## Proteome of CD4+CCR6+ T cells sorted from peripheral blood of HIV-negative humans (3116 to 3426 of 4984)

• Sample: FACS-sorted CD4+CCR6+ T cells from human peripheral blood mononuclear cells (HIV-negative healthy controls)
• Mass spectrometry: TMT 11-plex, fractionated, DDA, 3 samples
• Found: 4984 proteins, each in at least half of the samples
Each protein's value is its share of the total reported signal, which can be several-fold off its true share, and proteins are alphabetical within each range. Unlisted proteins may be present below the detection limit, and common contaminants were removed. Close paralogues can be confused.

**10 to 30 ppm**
AAMP; AATF; ABHD16A; ACTBL2; ADAMTS13; AGPAT3; ALDH2; ALG2; AMDHD2; ANO6; APOL2; APOO; ARGLU1; ARL8A; ASAP2.
AUH; BAG5; BAZ1A; BBX; BCL2; BCL2L13; BCR; BLOC1S3; BORCS5; BPTF; BRD8; C16orf54; C1QTNF3; C8A; C8B.
CA5B; CAAP1; CAPN7; CARD8; CCDC90B; CCM2; CD81; CDK13; CDK6; CENPC; CERT1; CFD; CHCHD4; CHUK; CLASP2.
CLN5; CLPTM1L; CLPX; CNOT11; CNOT6L; CNPY4; COA3; COG6; COMMD10; COMMD2; COMMD6; COPS7A; COQ5; CORO1B; COX20.
CPQ; CST3; CUSTOS; CWC27; CWF19L2; DDX3Y; DHX37; DHX8; DNAH9; DNLZ; DRAP1; DUSP12; DUSP23; DYNC1LI2; DYNLT3.
EIF2B4; EIF2D; ELMOD2; ELP6; ENPP4; EXOC2; EXOC5; EXOSC9; FAH; FAM136A; FBXO4; FGL2; FSTL1; FTL; FUCA1.
GCC2; GET4; GID8; GNL3L; GPA33; GPAA1; GPATCH8; GSTA3; GSTA5; GSTM1; GTF2F2; H6PD; HBS1L; HDX; HIKESHI.
HLA-DPA1; HLA-DPB1; HTATIP2; ICAM1; ICAM2; IGFALS; IL4I1; ILVBL; INPP5K; INTS1; INTS12; ITCH; ITGB7; ITPR3; JMJD6.
JPT2; KAT7; KAT8; KCTD12; KDM1A; KRAS; LCLAT1; LNPK; LSG1; LSM1; LSM14B; LUC7L; LYRM4; MAGED2; MAN2A1.
MAP2K6; MAZ; MCM4; MCM5; MDM1; MED17; METTL14; METTL18; MFF; MICU1; MIPEP; MMAB; MMP2; MOV10; MPHOSPH10.
MPST; MRPL16; MRPL41; MRPL43; MRPL46; MRPL50; MRPS17; MRPS28; MRPS34; MSL3; MT1M; MTIF2; MYH11; MYO5A; N4BP1.
NADSYN1; NARS2; NCF1B; NFATC1; NID1; NISCH; NLRC3; NMD3; NMRK1; NOC3L; NOC4L; NRAS; NRM; NSUN5; OASL.
ORC2; OSBPL3; OTULINL; OXSM; PAM16; PARN; PCNT; PCYT2; PHF2; PI4KA; PIK3C3; PITPNM1; PLEKHF1; PLXDC2; POLDIP2.
POP1; PPAT; PPP3CB; PRAG1; PRCC; PRG4; PRMT2; PRRC2A; PSMG1; PSTPIP2; PTPN4; PTPN9; PTRHD1; QNG1; RAB27B.
RAB29; RAB5A; RABGAP1; RABL3; RALBP1; RBBP6; RBM34; RDX; RFLNB; RFX1; RFX5; RIOX2; RPS27L; RRAGC; RRP8.
RSBN1; RSBN1L; SAR1B; SBNO1; SCRN2; SDAD1; SEC24A; SENP7; SETD1A; SETDB1; SETX; SGTB; SMAD4; SMARCD1; SMC6.
SMYD5; SNCA; SNIP1; SNX18; SP1; SPG7; SSU72; STAM; STIM2; STRN4; STX7; SULT1E1; SYF2; SYNRG; SYPL1.
SZRD1; TAGLN; TANGO2; TBC1D1; TBC1D17; TBCC; TBL2; TBXAS1; TCF20; TEX10; TFCP2; THEM6; TIAM1; TMEM214; TMLHE.
TMT1A; TNIP1; TOMM40; TOR1A; TRAF1; TRAPPC2; TRAPPC4; TRIM38; TRIM56; TRMT112; TRNAU1AP; TSR1; TTC9; TTC9C; TUBGCP2.
TXN2; UBE2R2; UBFD1; UBP1; UBQLN2; UBR7; UBXN4; UIMC1; UNK; UPF3B; UTP6; VPS26C; VPS37B; VPS39; VPS50.
VPS52; VWF; WASHC2A; WDR74; WRNIP1; XPO4; XRCC4; ZBTB7B; ZC3H12D; ZNF512B; ZNF787.